**PHIKZ054 (Chimallin) in Pseudomonas phage phiKZ [Q8SDA8]**

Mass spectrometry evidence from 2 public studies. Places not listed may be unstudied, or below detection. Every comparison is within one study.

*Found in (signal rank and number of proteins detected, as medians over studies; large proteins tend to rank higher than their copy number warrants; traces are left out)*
- cultured cells (Pseudomonas aeruginosa with Pseudomonas phage phiKZ); rank 58 of 3000 (2 studies, 22 to 95)

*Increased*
- phiKZ infection (5 min) vs uninfected, without Juk — Pseudomonas aeruginosa cells grown in culture — 12x (n=3)

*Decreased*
- Juk-expressing vs Juk-lacking cells, both infected with phiKZ for 5 min — Pseudomonas aeruginosa cells grown in culture — 7.5x (n=3)